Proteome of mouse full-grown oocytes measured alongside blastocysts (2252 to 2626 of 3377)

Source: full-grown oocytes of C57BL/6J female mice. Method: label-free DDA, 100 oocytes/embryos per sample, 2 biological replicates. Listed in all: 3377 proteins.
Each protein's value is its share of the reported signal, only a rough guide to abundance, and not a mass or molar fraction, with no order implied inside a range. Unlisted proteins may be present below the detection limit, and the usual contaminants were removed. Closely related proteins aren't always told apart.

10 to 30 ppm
Alpha-actinin-3 (Actn3); Disintegrin and metalloproteinase domain-containing protein 17 (Adam17); ADP-ribosylhydrolase ARH3 (Adprs); Aldo-keto reductase family 1 member B7 (Akr1b7); Dolichyl-phosphate beta-glucosyltransferase (Alg5); AP-1 complex subunit sigma-1A (Ap1s1); ADP-ribosylation factor GTPase-activating protein 2 (Arfgap2); Actin-related protein 2/3 complex subunit 5 (Arpc5); ATPase inhibitor, mitochondrial (Atp5if1); Probable phospholipid-transporting ATPase IIA (Atp9a).
Beta-1,3-glucosyltransferase (B3glct); BolA-like protein 3 (Bola3); Calcium-binding and coiled-coil domain-containing protein 1 (Calcoco1); Calpain-7 (Capn7); Carnosine N-methyltransferase (Carnmt1); Coiled-coil domain-containing protein 134 (Ccdc134); Copper chaperone for superoxide dismutase (Ccs); Phosphatidate cytidylyltransferase 2 (Cds2); CUGBP Elav-like family member 2 (Celf2); Serine/threonine-protein kinase Chk1 (Chek1).
Choline/ethanolamine kinase (Chkb); Charged multivesicular body protein 3 (Chmp3); H(+)/Cl(-) exchange transporter 5 (Clcn5); Clusterin (Clu); Protein canopy homolog 3 (Cnpy3); Cytochrome c oxidase assembly factor 7 (Coa7); Casein kinase I isoform epsilon (Csnk1e/Csnk1d); ATP-dependent RNA helicase DHX15 (Dhx15); ATP-dependent DNA/RNA helicase DHX36 (Dhx36); DnaJ homolog subfamily C member 10 (Dnajc10).
Dr1-associated corepressor (Drap1); ER degradation-enhancing alpha-mannosidase-like protein 2 (Edem2); EH domain-containing protein 3 (Ehd3); Echinoderm microtubule-associated protein-like 4 (Eml4); NADPH:adrenodoxin oxidoreductase, mitochondrial (Fdxr); Ketosamine-3-kinase (Fn3krp); FXYD domain-containing ion transport regulator 6 (Fxyd6); Ras GTPase-activating protein-binding protein 1 (G3bp1); Guanidinoacetate N-methyltransferase (Gamt); Transcriptional repressor p66 alpha (Gatad2a).
GTP cyclohydrolase 1 (Gch1); Beta-1,3-galactosyl-O-glycosyl-glycoprotein beta-1,6-N-acetylglucosaminyltransferase 4 (Gcnt4); Glycine cleavage system H protein, mitochondrial (Gcsh); Guanylate kinase (Guk1); HAUS augmin-like complex subunit 4 (Haus4); Abasic site processing protein HMCES (Hmces); Inactive hydroxysteroid dehydrogenase-like protein 1 (Hsdl1); 17S U2 SnRNP complex component HTATSF1 (Htatsf1); 2-hydroxyacyl-CoA lyase 2 (Ilvbl); 3-ketodihydrosphingosine reductase (Kdsr).
Kelch domain-containing protein 2 (Klhdc2); RNA polymerase-associated protein LEO1 (Leo1); Galectin-related protein (Lgalsl); Galectin-like protein 2 (Lgalsl2); Lamin-B2 (Lmnb2); Lysophospholipid acyltransferase LPCAT4 (Lpcat4); Luc7-like protein 3 (Luc7l3); Microtubule-associated protein 1 light chain 3 beta (Map1lc3b); Mucolipin-1 (Mcoln1); Protein MIX23 (Mix23).
Myeloid leukemia factor 2 (Mlf2); Target of rapamycin complex subunit LST8 (Mlst8); Methylmalonyl-CoA mutase, mitochondrial (Mmut); Multiple PDZ domain protein (Mpdz); Large ribosomal subunit protein mL37 (Mrpl37); Small ribosomal subunit protein mS27 (Mrps27); Methionine-R-sulfoxide reductase B3, mitochondrial (Msrb3); Alpha-N-acetylgalactosaminidase (Naga); BOS complex subunit NCLN (Ncln); NADH dehydrogenase [ubiquinone] 1 beta subcomplex subunit 6 (Ndufb6).
Ninjurin-2 (Ninj2); Deaminated glutathione amidase (Nit1); NF-kappa-B inhibitor-interacting Ras-like protein 1 (Nkiras1); 5'(3')-deoxyribonucleotidase, cytosolic type (Nt5c); Iron-sulfur cluster transfer protein NUBPL (Nubpl); NudC domain-containing protein 3 (Nudcd3); Nuclear mitotic apparatus protein 1 (Numa1); Nuclear pore complex protein Nup160 (Nup160); Nucleoredoxin (Nxn); Opioid growth factor receptor (Ogfr).
Poly(ADP-ribose) glycohydrolase (Parg); Pterin-4-alpha-carbinolamine dehydratase 2 (Pcbd2); Pericentrin (Pcnt); Peroxisomal biogenesis factor 19 (Pex19); Peroxisomal biogenesis factor 3 (Pex3); GPI-anchor transamidase component PIGT (Pigt); Peptidyl-prolyl cis-trans isomerase E (Ppie); cAMP-dependent protein kinase catalytic subunit alpha (Prkaca); Proteasome assembly chaperone 1 (Psmg1); Protein tyrosine phosphatase type IVA 2 (Ptp4a2).
Receptor-type tyrosine-protein phosphatase F (Ptprf); Receptor-type tyrosine-protein phosphatase gamma (Ptprg); Pituitary tumor-transforming gene 1 protein-interacting protein (Pttg1ip); RNA-binding protein 8A (Rbm8a); Reticulophagy regulator 3 (Retreg3); Replication factor C subunit 3 (Rfc3); Replication factor C subunit 5 (Rfc5); GTP-binding protein Rheb (Rheb); Secretory carrier-associated membrane protein 4 (Scamp4); Scavenger receptor class B member 1 (Scarb1).
N-terminal kinase-like protein (Scyl1); Splicing factor 1 (Sf1); Splicing factor 3B subunit 5 (Sf3b5); Sphingosine-1-phosphate lyase 1 (Sgpl1); Sodium-coupled neutral amino acid transporter 5 (Slc38a5); Protein phosphatase Slingshot homolog 3 (Ssh3); Syntaxin-16 (Stx16); Transcription initiation factor TFIID subunit 7 (Taf7); TBC1 domain family member 10A (Tbc1d10a); TBC1 domain family member 9B (Tbc1d9b).
Tudor domain-containing protein 3 (Tdrd3); Acyl-coenzyme A thioesterase THEM4 (Them4); THO complex subunit 3 (Thoc3); TRAF-type zinc finger domain-containing protein 1 (Trafd1); E3 ubiquitin-protein ligase TRIM32 (Trim32); Tetratricopeptide repeat protein 4 (Ttc4); Ubiquitin-associated domain-containing protein 2 (Ubac2); Ubiquitin-conjugating enzyme E2 H (Ube2h); Ubiquitin-like protein 5 (Ubl5); Ubiquilin-4 (Ubqln4).
Ubiquitin-fold modifier-conjugating enzyme 1 (Ufc1); WASH complex subunit 5 (Washc5); WD repeat and HMG-box DNA-binding protein 1 (Wdhd1); Tyrosine--tRNA ligase, mitochondrial (Yars2); YTH domain-containing family protein 3 (Ythdf3); Zinc finger protein ZPR1 (Zpr1).

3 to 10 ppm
Alanine--tRNA ligase, mitochondrial (Aars2); ABC-type oligopeptide transporter ABCB9 (Abcb9); Abl interactor 1 (Abi1); Tyrosine-protein kinase ABL2 (Abl2); BRISC complex subunit Abraxas 2 (Abraxas2); Long-chain specific acyl-CoA dehydrogenase, mitochondrial (Acadl); Medium-chain specific acyl-CoA dehydrogenase, mitochondrial (Acadm); Acyl-CoA-binding domain-containing protein 6 (Acbd6); Acyl-CoA-binding domain-containing protein 7 (Acbd7).
Acyl-coenzyme A thioesterase 2, mitochondrial (Acot2/Acot1); Lysophosphatidic acid phosphatase type 6 (Acp6); Adenylosuccinate synthetase isozyme 1 (Adss1); 1-acyl-sn-glycerol-3-phosphate acyltransferase beta (Agpat2); Cytosolic 10-formyltetrahydrofolate dehydrogenase (Aldh1l1); RNA demethylase ALKBH5 (Alkbh5); Annexin A4 (Anxa4); AP-2 complex subunit sigma (Ap2s1); DCC-interacting protein 13-alpha (Appl1).
Armadillo repeat-containing protein 6 (Armc6); Histone chaperone ASF1B (Asf1b); V-type proton ATPase 116 kDa subunit a 4 (Atp6v0a4); Aurora kinase A (Aurka); BAR/IMD domain-containing adapter protein 2-like 1 (Baiap2l1); D-beta-hydroxybutyrate dehydrogenase, mitochondrial (Bdh1); Bone morphogenetic protein receptor type-2 (Bmpr2); Vesicle transport protein SEC20 (Bnip1); F-box/WD repeat-containing protein 1A (Btrc).
Complement C3 (C3); Caprin-1 (Caprin1); PAT complex subunit CCDC47 (Ccdc47); CD151 antigen (Cd151); OX-2 membrane glycoprotein (Cd200); M-phase inducer phosphatase 2 (Cdc25b); CDP-diacylglycerol--inositol 3-phosphatidyltransferase (Cdipt); Cyclin-dependent kinase 11B (Cdk11b); CDK5 regulatory subunit-associated protein 3 (Cdk5rap3).
Centrin-2 (Cetn2); Calcium homeostasis endoplasmic reticulum protein (Cherp); Chitinase domain-containing protein 1 (Chid1); Cytoskeleton-associated protein 2 (Ckap2); CLIP-associating protein 2 (Clasp2); CAP-Gly domain-containing linker protein 2 (Clip2); ATP-dependent clpX-like chaperone, mitochondrial (Clpx); Cap-specific mRNA (nucleoside-2'-O-)-methyltransferase 1 (Cmtr1); Conserved oligomeric Golgi complex subunit 2 (Cog2).
Conserved oligomeric Golgi complex subunit 3 (Cog3); COMM domain-containing protein 3 (Commd3); Ubiquinone biosynthesis O-methyltransferase, mitochondrial (Coq3); Ubiquinone biosynthesis monooxygenase COQ6, mitochondrial (Coq6); Copine-1 (Cpne1); Cleavage and polyadenylation specificity factor subunit 6 (Cpsf6); Pro-cathepsin H (Ctsh); Cullin-5 (Cul5); Cytochrome P450 20A1 (Cyp20a1).
Dystroglycan 1 (Dag1); Small ribosomal subunit protein mS29 (Dap3); DDB1- and CUL4-associated factor 6 (Dcaf6); DDB1- and CUL4-associated factor 7 (Dcaf7); m7GpppX diphosphatase (Dcps); Phospholipase DDHD1 (Ddhd1); Probable ATP-dependent RNA helicase DDX46 (Ddx46); DENN domain-containing protein 11 (Dennd11); Diacylglycerol kinase epsilon (Dgke).
ATP-dependent RNA helicase DHX29 (Dhx29); Disco-interacting protein 2 homolog B (Dip2b); Mitochondrial import inner membrane translocase subunit TIM14 (Dnajc19); Dedicator of cytokinesis protein 7 (Dock7); Dolichol-phosphate mannosyltransferase subunit 3 (Dpm3); Developmentally-regulated GTP-binding protein 2 (Drg2); Cytoplasmic dynein 1 light intermediate chain 2 (Dync1li2); eIF-2-alpha kinase GCN2 (Eif2ak4); Elongator complex protein 2 (Elp2).
Enolase-phosphatase E1 (Enoph1); Exosome complex component RRP46 (Exosc5); Exosome complex exonuclease RRP42 (Exosc7); Ezrin (Ezr); FAS-associated death domain protein (Fadd); Fas apoptotic inhibitory molecule 1 (Faim); rRNA 2'-O-methyltransferase fibrillarin (Fbl); F-box only protein 22 (Fbxo22); L-fucose kinase (Fcsk).
FK506-binding protein 15 (Fkbp15); GTPase-activating protein and VPS9 domain-containing protein 1 (Gapvd1); Gamma-glutamylaminecyclotransferase (Ggact); GRB10-interacting GYF protein 2 (Gigyf2); ARF GTPase-activating protein GIT1 (Git1); Guanine nucleotide-binding protein G(q) subunit alpha (Gnaq); N-acetylglucosamine-6-sulfatase (Gns); Golgin subfamily A member 7 (Golga7); GPI-anchor transamidase component GPAA1 (Gpaa1).
Progranulin (Grn); Gelsolin (Gsn); Glutathione S-transferase Mu 2 (Gstm2/Gstm7/Gstm4); Maleylacetoacetate isomerase (Gstz1); GTP-binding protein 1 (Gtpbp1); Hydroxyacylglutathione hydrolase, mitochondrial (Hagh); Porphobilinogen deaminase (Hmbs); Heterogeneous nuclear ribonucleoprotein A/B (Hnrnpab); Homeobox protein Hox-B1 (Hoxb1).
ICOS ligand (Icoslg); Insulin-like growth factor 1 receptor (Igf1r); Phosphatidylinositide phosphatase SAC2 (Inpp5f); Inositol-tetrakisphosphate 1-kinase (Itpk1); Junctional adhesion molecule B (Jam2); Kinesin-1 heavy chain (Kif5b); Lysosome-associated membrane glycoprotein 2 (Lamp2); LIM and SH3 domain protein 1 (Lasp1); Lysocardiolipin acyltransferase 1 (Lclat1).
Protein lin-7 homolog C (Lin7c); Octanoyl-[acyl-carrier-protein]:protein N-octanoyltransferase LIPT2, mitochondrial (Lipt2); Leucine-rich repeat-containing protein 57 (Lrrc57); Protein LZIC (Lzic); Ensconsin (Map7); Serine/threonine-protein kinase greatwall (Mastl); Mediator of RNA polymerase II transcription subunit 1 (Med1); Mediator of RNA polymerase II transcription subunit 22 (Med22); Mediator of RNA polymerase II transcription subunit 4 (Med4).
Misshapen-like kinase 1 (Mink1); Motile sperm domain-containing protein 1 (Mospd1); Mitochondrial pyruvate carrier 2 (Mpc2); Small ribosomal subunit protein mS34 (Mrps34); Moesin (Msn); Poly(A) RNA polymerase, mitochondrial (Mtpap); MYG1 exonuclease (Myg1); Myocilin opposite strand protein (Myocos); Nicotinamide phosphoribosyltransferase (Nampt).
NADH dehydrogenase [ubiquinone] 1 alpha subcomplex assembly factor 3 (Ndufaf3); NADH dehydrogenase [ubiquinone] 1 beta subcomplex subunit 8, mitochondrial (Ndufb8); Nectin-3 (Nectin3); Ephexin-1 (Ngef); Protein NipSnap homolog 3B (Nipsnap3b); Nucleolar protein 58 (Nop58); Cytosolic Fe-S cluster assembly factor NUBP2 (Nubp2); NudC domain-containing protein 1 (Nudcd1); Acyl-coenzyme A diphosphatase NUDT19 (Nudt19).
Nuclear pore complex protein Nup88 (Nup88); ADP-ribose glycohydrolase OARD1 (Oard1); Protein odr-4 homolog (Odr4); Oxysterol-binding protein-related protein 9 (Osbpl9); RNA polymerase II-associated factor 1 homolog (Paf1); Serine/threonine-protein kinase PAK 4 (Pak4); Partitioning defective 3 homolog (Pard3); Protein PAT1 homolog 1 (Patl1); Peroxisomal ATPase PEX1 (Pex1).
ATP-dependent 6-phosphofructokinase, platelet type (Pfkp); 1-phosphatidylinositol 4,5-bisphosphate phosphodiesterase beta-2 (Plcb2); Patatin-like phospholipase domain-containing protein 6 (Pnpla6); Polyribonucleotide nucleotidyltransferase 1, mitochondrial (Pnpt1); DNA-directed RNA polymerase II subunit RPB11 (Polr2j); Protein phosphatase 1G (Ppm1g); Prolyl endopeptidase (Prep); cAMP-dependent protein kinase type II-beta regulatory subunit (Prkar2b); Prostamide/prostaglandin F synthase (Prxl2b).
Gamma-secretase subunit PEN-2 (Psenen); PSME3-interacting protein (Psme3ip1); Proteasome assembly chaperone 4 (Psmg4); Proline-serine-threonine phosphatase-interacting protein 1 (Pstpip1); Receptor-type tyrosine-protein phosphatase eta (Ptprj); UPF0449 protein C19orf25 homolog (Q9D7E4); Rab11 family-interacting protein 1 (Rab11fip1); Rab11 family-interacting protein 5 (Rab11fip5); Ras-related protein Rab-12 (Rab12).
Ras-related protein Rab-32 (Rab32); Ras-related protein Rab-35 (Rab35); Guanine nucleotide exchange factor for Rab-3A (Rab3il1); DNA repair protein RAD51 homolog 1 (Rad51); RNA-binding protein 14 (Rbm14); Splicing factor 45 (Rbm17); Retinol dehydrogenase 10 (Rdh10); RING finger protein 24 (Rnf24); Rabphilin-3A (Rph3a).
Large ribosomal subunit protein eL42 (Rpl36a); Ribosomal protein S6 kinase beta-2 (Rps6kb2); NAD(P)H oxidoreductase RTN4IP1, mitochondrial (Rtn4ip1); Protein SAAL1 (Saal1); Serine--tRNA ligase, mitochondrial (Sars2); Septin-9 (Septin9); Serine incorporator 1 (Serinc1); Serine protease inhibitor A3K (Serpina3k); Splicing factor 3B subunit 4 (Sf3b4).
SKA complex subunit 3 (Ska3); Sickle tail protein (Skt); Histone RNA hairpin-binding protein (Slbp); Mitochondrial 2-oxoglutarate/malate carrier protein (Slc25a11); STE20-like serine/threonine-protein kinase (Slk); Structural maintenance of chromosomes flexible hinge domain-containing protein 1 (Smchd1); Small integral membrane protein 8 (Smim8); Single-strand selective monofunctional uracil DNA glycosylase (Smug1); Small nuclear ribonucleoprotein-associated protein B (Snrpb/Snrpn).
Spartin (Spart); Kinetochore protein Spc25 (Spc25); Kunitz-type protease inhibitor 1 (Spint1); SLIT-ROBO Rho GTPase-activating protein 2 (Srgap2); Serine/arginine-rich splicing factor 9 (Srsf9); Stathmin (Stmn1); Striatin-4 (Strn4); Syntaxin-binding protein 1 (Stxbp1); Syntaxin-binding protein 6 (Stxbp6).
Small ubiquitin-related modifier 2 (Sumo2); Synaptotagmin-5 (Syt5); Transcription initiation factor TFIID subunit 10 (Taf10); Transgelin-2 (Tagln2); Protein TANC1 (Tanc1); Tudor domain-containing protein 7 (Tdrd7); Probable tRNA(His) guanylyltransferase (Thg1l); Thyroid hormone receptor-associated protein 3 (Thrap3); Mitochondrial import inner membrane translocase subunit Tim17-A (Timm17a).
Mitochondrial import inner membrane translocase subunit Tim23 (Timm23); Complex I assembly factor TIMMDC1, mitochondrial (Timmdc1); Transmembrane emp24 domain-containing protein 5 (Tmed5); Transmembrane protein 59 (Tmem59); Transmembrane protein 87A (Tmem87a); Proton-transporting V-type ATPase complex assembly regulator TMEM9 (Tmem9); Lamina-associated polypeptide 2, isoforms alpha/zeta (Tmpo); Transportin-3 (Tnpo3); TOM1-like protein 1 (Tom1l1).
Mitochondrial import receptor subunit TOM22 homolog (Tomm22); DNA topoisomerase 3-beta-1 (Top3b); Tumor protein p63-regulated gene 1-like protein (Tprg1l); Trafficking protein particle complex subunit 2 (Trappc2); Trafficking protein particle complex subunit 2-like protein (Trappc2l); TP53-regulated inhibitor of apoptosis 1 (Triap1); Tumor susceptibility gene 101 protein (Tsg101); Tetratricopeptide repeat protein 19, mitochondrial (Ttc19); Tetratricopeptide repeat protein 33 (Ttc33).
Thioredoxin-like protein 4A (Txnl4a); S-adenosyl-L-methionine-dependent tRNA 4-demethylwyosine synthase TYW1 (Tyw1); NEDD8-activating enzyme E1 catalytic subunit (Uba3); Ubiquitin-conjugating enzyme E2 J1 (Ube2j1); Ubiquitin-like protein 7 (Ubl7); UBX domain-containing protein 2B (Ubxn2b); UBX domain-containing protein 7 (Ubxn7); E3 UFM1-protein ligase 1 (Ufl1); Ubiquitin carboxyl-terminal hydrolase 48 (Usp48).
Ubiquitin carboxyl-terminal hydrolase 8 (Usp8); Villin-1 (Vil1); Vacuole membrane protein 1 (Vmp1); Vam6/Vps39-like protein (Vps39); Actin-binding protein WASF2 (Wasf2); WASH complex subunit 4 (Washc4); WD repeat-containing protein 18 (Wdr18); WD repeat-containing protein 20 (Wdr20); DNA repair protein XRCC1 (Xrcc1).
Tyrosine--tRNA ligase, cytoplasmic (Yars1); Protein YIPF6 (Yipf6); ATP-dependent zinc metalloprotease YME1L1 (Yme1l1); Threonylcarbamoyl-AMP synthase (Yrdc); Zinc finger and BTB domain-containing protein 18 (Zbtb18); Zinc finger protein 57 (Zfp57).